Title: BP3568 – Exported protein, Bordetella pertussis [Q7VTH2]

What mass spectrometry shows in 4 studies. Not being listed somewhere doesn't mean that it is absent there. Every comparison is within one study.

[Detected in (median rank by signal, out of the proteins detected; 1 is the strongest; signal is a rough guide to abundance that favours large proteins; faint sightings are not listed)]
cultured cells: no. 390 of 1400 (3 studies, 180 to 760)

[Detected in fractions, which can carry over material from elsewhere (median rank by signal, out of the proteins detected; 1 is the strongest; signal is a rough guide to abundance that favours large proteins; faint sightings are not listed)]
cultured cells, culture medium: no. 72 of 710 (1 study)

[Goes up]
Bordetella pertussis Tohama I cultured in Steiner-Scholte medium | hfq deletion vs wild type, both in iron-replete medium | 3.3× (n=4)
Bordetella pertussis Tohama I cultured in Steiner-Scholte medium | hfq deletion vs wild type, both in iron-depleted medium | 7.2× (n=4)
TCA-precipitated culture supernatant of Bordetella pertussis Tohama I grown in Stainer-Scholte medium | JN1 rplN 5'-UTR mutant vs wild type | 2.3× (n=3)

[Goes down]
Bordetella pertussis Tohama I cultured in Steiner-Scholte medium | iron-depleted vs iron-replete medium, wild type | 5.6× (n=4)
Bordetella pertussis Tohama I cultured in Steiner-Scholte medium | iron-depleted vs iron-replete medium, hfq mutant | 2.5× (n=4)
Bordetella pertussis Tohama I cells from batch bioreactor cultures in chemically defined Stainer-Scholte-derived medium | 18 h 45 min vs 12 h of batch culture | 1.8× (n=3)